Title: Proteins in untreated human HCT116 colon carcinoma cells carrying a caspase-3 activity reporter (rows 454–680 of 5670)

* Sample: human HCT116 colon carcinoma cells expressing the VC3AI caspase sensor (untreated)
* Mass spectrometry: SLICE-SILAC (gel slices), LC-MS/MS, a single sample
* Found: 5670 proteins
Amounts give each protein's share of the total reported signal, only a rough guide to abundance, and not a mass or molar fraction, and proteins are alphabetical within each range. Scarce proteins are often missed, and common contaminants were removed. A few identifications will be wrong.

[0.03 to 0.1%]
gene name	protein
ACACA	Acetyl-CoA carboxylase 1
ACTA1/ACTC1/ACTA2/…	Actin, alpha skeletal muscle
ADH5	Alcohol dehydrogenase class-3
AHSA1	Activator of 90 kDa heat shock protein ATPase homolog 1
ALDH18A1	Delta-1-pyrroline-5-carboxylate synthase
ANXA11	Annexin A11
APEH	Acylamino-acid-releasing enzyme
ATP5PD	ATP synthase peripheral stalk subunit d, mitochondrial
BANF1	Barrier-to-autointegration factor
BSG	Basigin
CAPZA1	F-actin-capping protein subunit alpha-1
CAPZB	F-actin-capping protein subunit beta
CCAR2	Cell cycle and apoptosis regulator protein 2
CDC37	Hsp90 co-chaperone Cdc37
CKAP4	Cytoskeleton-associated protein 4
CNBP	CCHC-type zinc finger nucleic acid binding protein
CNDP2	Cytosolic non-specific dipeptidase
CSNK2A1/CSNK2A3	Casein kinase II subunit alpha
CTNND1	Catenin delta-1
CTTN	Src substrate cortactin
CYC1	Cytochrome c1, heme protein, mitochondrial
DDT/DDTL	D-dopachrome decarboxylase
DDX1	ATP-dependent RNA helicase DDX1
DDX17	Probable ATP-dependent RNA helicase DDX17
DDX42	ATP-dependent RNA helicase DDX42
DHX30	ATP-dependent RNA helicase DHX30
DLAT	Dihydrolipoyllysine-residue acetyltransferase component of pyruvate dehydrogenase complex, mitochondrial
DNAJB1	DnaJ homolog subfamily B member 1
EEF1A2	Elongation factor 1-alpha 2
EIF2S2	Eukaryotic translation initiation factor 2 subunit 2
EIF3I	Eukaryotic translation initiation factor 3 subunit I
EIF4B	Eukaryotic translation initiation factor 4B
EIF4G2	Eukaryotic translation initiation factor 4 gamma 2
EIF5B	Eukaryotic translation initiation factor 5B
ELAVL1	ELAV-like protein 1
ELOB	Elongin-B
EPPK1	Epiplakin
ERH	Enhancer of rudimentary homolog
ESD	S-formylglutathione hydrolase
ETFB	Electron transfer flavoprotein subunit beta
FAT1	Protocadherin Fat 1
FH	Fumarate hydratase, mitochondrial
GEMIN5	Gem-associated protein 5
GLO1	Lactoylglutathione lyase
GLUD1/GLUD2	Glutamate dehydrogenase 1, mitochondrial
GSR	Glutathione reductase, mitochondrial
H2AX/H2AC1	Histone H2AX
HARS1	Histidine--tRNA ligase, cytoplasmic
HDLBP	Vigilin
HECTD1	E3 ubiquitin-protein ligase HECTD1
HINT1	Adenosine 5'-monophosphoramidase HINT1
HNRNPA0	Heterogeneous nuclear ribonucleoprotein A0
HP1BP3	Heterochromatin protein 1-binding protein 3
HSD17B4	Peroxisomal multifunctional enzyme type 2
ITGB1	Integrin beta-1
KARS1	Lysine--tRNA ligase
KPNA2	Importin subunit alpha-1
LAP3	Cytosol aminopeptidase
LONP1	Lon protease homolog, mitochondrial
LRBA	Lipopolysaccharide-responsive and beige-like anchor protein
MCM2	DNA replication licensing factor MCM2
MCM4	DNA replication licensing factor MCM4
MCM5	DNA replication licensing factor MCM5
MCM7	DNA replication licensing factor MCM7
MKI67	Proliferation marker protein Ki-67
NAP1L1	Nucleosome assembly protein 1-like 1
NAP1L4	Nucleosome assembly protein 1-like 4
NDUFS1	NADH-ubiquinone oxidoreductase 75 kDa subunit, mitochondrial
NQO1	NAD(P)H dehydrogenase [quinone] 1
NSF	Vesicle-fusing ATPase
NUDT5	ADP-sugar pyrophosphatase
PABPC4	Polyadenylate-binding protein 4
PAFAH1B2	Platelet-activating factor acetylhydrolase IB subunit alpha2
PDCD11	Protein RRP5 homolog
PLS3	Plastin-3
PREP	Prolyl endopeptidase
PRMT5	Protein arginine N-methyltransferase 5
PSAP	Prosaposin
PSMA2	Proteasome subunit alpha type-2
PSMA3	Proteasome subunit alpha type-3
PSMB1	Proteasome subunit beta type-1
PSMC4	26S proteasome regulatory subunit 6B
PSMC5	26S proteasome regulatory subunit 8
PSMD6	26S proteasome non-ATPase regulatory subunit 6
PSME1	Proteasome activator complex subunit 1
PSME2	Proteasome activator complex subunit 2
RAB5C	Ras-related protein Rab-5C
RANBP1	Ran-specific GTPase-activating protein
RANBP2	E3 SUMO-protein ligase RanBP2
RANGAP1	Ran GTPase-activating protein 1
RBBP4	Histone-binding protein RBBP4
RBM14	RNA-binding protein 14
RCC1	Regulator of chromosome condensation
RPL19	Large ribosomal subunit protein eL19
RPL22	Large ribosomal subunit protein eL22
RPL24	Large ribosomal subunit protein eL24
RPS24	Small ribosomal subunit protein eS24
RPS28	Small ribosomal subunit protein eS28
RRM1	Ribonucleoside-diphosphate reductase large subunit
RSL1D1	Ribosomal L1 domain-containing protein 1
S100A11	Protein S100-A11
SARS1	Serine--tRNA ligase, cytoplasmic
SDHA	Succinate dehydrogenase [ubiquinone] flavoprotein subunit, mitochondrial
SF3B2	Splicing factor 3B subunit 2
SKP1	S-phase kinase-associated protein 1
SNRNP70	U1 small nuclear ribonucleoprotein 70 kDa
SNRPD3	Small nuclear ribonucleoprotein Sm D3
SNRPE	Small nuclear ribonucleoprotein E
SNU13	NHP2-like protein 1
SOD1	Superoxide dismutase [Cu-Zn]
SRP72	Signal recognition particle subunit SRP72
SRSF3	Serine/arginine-rich splicing factor 3
SSBP1	Single-stranded DNA-binding protein, mitochondrial
SUB1	Activated RNA polymerase II transcriptional coactivator p15
SUGT1	Protein SGT1 homolog
TARDBP	TAR DNA-binding protein 43
TBCA	Tubulin-specific chaperone A
THRAP3	Thyroid hormone receptor-associated protein 3
TMPO	Lamina-associated polypeptide 2, isoform alpha
TPM3	Tropomyosin alpha-3 chain
TRIM25	E3 ubiquitin/ISG15 ligase TRIM25
TRIM4	E3 ubiquitin-protein ligase TRIM4
TTLL12	Tubulin--tyrosine ligase-like protein 12
TXNRD1	Thioredoxin reductase 1, cytoplasmic
U2AF2	Splicing factor U2AF 65 kDa subunit
UBE2L3/UBE2L5	Ubiquitin-conjugating enzyme E2 L3
UBR4	E3 ubiquitin-protein ligase UBR4
UGDH	UDP-glucose 6-dehydrogenase
UQCRC1	Cytochrome b-c1 complex subunit 1, mitochondrial
UQCRC2	Cytochrome b-c1 complex subunit 2, mitochondrial
USO1	General vesicular transport factor p115
VDAC3	Non-selective voltage-gated ion channel VDAC3
YBX1	Y-box-binding protein 1
YWHAG	14-3-3 protein gamma

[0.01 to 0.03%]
gene name	name
A0A1W2PNV4	Actin-related protein 2/3 complex subunit 1A
ACADVL	Very long-chain specific acyl-CoA dehydrogenase, mitochondrial
ACSL3	Fatty acid CoA ligase Acsl3
ADAR	Double-stranded RNA-specific adenosine deaminase
AGPS	Alkyldihydroxyacetonephosphate synthase, peroxisomal
AIFM1	Apoptosis-inducing factor 1, mitochondrial
AK2	Adenylate kinase 2, mitochondrial
AKR1A1	Aldo-keto reductase family 1 member A1
ALDH7A1	Alpha-aminoadipic semialdehyde dehydrogenase
ANXA4	Annexin A4
ANXA7	Annexin A7
AP2A1	AP-2 complex subunit alpha-1
APRT	Adenine phosphoribosyltransferase
ARPC4	Actin-related protein 2/3 complex subunit 4
ATAD3A	ATPase family AAA domain-containing protein 3A
ATP5F1C	ATP synthase F(1) complex subunit gamma, mitochondrial
ATP5F1D	ATP synthase F(1) complex subunit delta, mitochondrial
ATP5PB	ATP synthase peripheral stalk subunit b, mitochondrial
ATP6V1A	V-type proton ATPase catalytic subunit A
B4DLN1	Mitochondrial dicarboxylate carrier
BTF3	Transcription factor BTF3
BZW2	eIF5-mimic protein 1
CAPZA2	F-actin-capping protein subunit alpha-2
CKAP5	Cytoskeleton-associated protein 5
CSTB	Cystatin-B
CTNNB1	Catenin beta-1
CTPS1	CTP synthase 1
DCXR	L-xylulose reductase
DDX6	Probable ATP-dependent RNA helicase DDX6
DLD	Dihydrolipoyl dehydrogenase, mitochondrial
DNAJA1	DnaJ homolog subfamily A member 1
DNAJA2	DnaJ homolog subfamily A member 2
EIF3G	Eukaryotic translation initiation factor 3 subunit G
EIF4E	Eukaryotic translation initiation factor 4E
FDXR	NADPH:adrenodoxin oxidoreductase, mitochondrial
FKBP1A	Peptidyl-prolyl cis-trans isomerase FKBP1A
FXR1	RNA-binding protein FXR1
GNL3	Guanine nucleotide-binding protein-like 3
GPD2	Glycerol-3-phosphate dehydrogenase, mitochondrial
GSN	Gelsolin
GSPT1	Eukaryotic peptide chain release factor GTP-binding subunit ERF3A
GTPBP4	GTP-binding protein 4
HADHB	Trifunctional enzyme subunit beta, mitochondrial
HNRNPH3	Heterogeneous nuclear ribonucleoprotein H3
HSD17B12	Very-long-chain 3-oxoacyl-CoA reductase
IDE	Insulin-degrading enzyme
ISG15	Ubiquitin-like protein ISG15
ISYNA1	Inositol-3-phosphate synthase 1
ITGB4	Integrin beta-4
JAK1	Tyrosine-protein kinase JAK1
KHDRBS1	KH domain-containing, RNA-binding, signal transduction-associated protein 1
LAMP1	Lysosome-associated membrane glycoprotein 1
LASP1	LIM and SH3 domain protein 1
LIMA1	LIM domain and actin-binding protein 1
LRRC47	Leucine-rich repeat-containing protein 47
MACF1	Microtubule-actin cross-linking factor 1, isoforms 1/2/3/4/5
MAGEB2	Melanoma-associated antigen B2
MYBBP1A	Myb-binding protein 1A
NAMPT	Nicotinamide phosphoribosyltransferase
NDUFA4	Cytochrome c oxidase subunit NDUFA4
NSFL1C	NSFL1 cofactor p47
NUP93	Nuclear pore complex protein Nup93
PAFAH1B1	Platelet-activating factor acetylhydrolase IB subunit beta
PAFAH1B3	Platelet-activating factor acetylhydrolase IB subunit alpha1
PAK2	Serine/threonine-protein kinase PAK 2
PGM1	Phosphoglucomutase-1
POR	NADPH--cytochrome P450 reductase
PPP2CA	Serine/threonine-protein phosphatase 2A catalytic subunit alpha isoform
PSMC3	26S proteasome regulatory subunit 6A
PSMD12	26S proteasome non-ATPase regulatory subunit 12
PSMD13	26S proteasome non-ATPase regulatory subunit 13
PYCR1	Pyrroline-5-carboxylate reductase 1, mitochondrial
RAB6A	Ras-related protein Rab-6A
RPL10	Large ribosomal subunit protein uL16
RPL17	Large ribosomal subunit protein uL22
RPL36	Large ribosomal subunit protein eL36
RPL37A	Large ribosomal subunit protein eL43
RPL9	Large ribosomal subunit protein uL6
SAFB	Scaffold attachment factor B1
SEPTIN7	Septin-7
SF3A1	Splicing factor 3A subunit 1
SLIRP	SRA stem-loop-interacting RNA-binding protein, mitochondrial
SNRPA1	U2 small nuclear ribonucleoprotein A'
SNRPD1	Small nuclear ribonucleoprotein Sm D1
SNRPN/SNRPB	Small nuclear ribonucleoprotein-associated protein N
SRP14	Signal recognition particle 14 kDa protein
STAT1	Signal transducer and activator of transcription 1-alpha/beta
TM9SF4	Transmembrane 9 superfamily member 4
TXNDC17	Thioredoxin domain-containing protein 17
UBAP2L	Ubiquitin-associated protein 2-like
UNC45A	Protein unc-45 homolog A
UPF1	Regulator of nonsense transcripts 1
WDR74	WD repeat-containing protein 74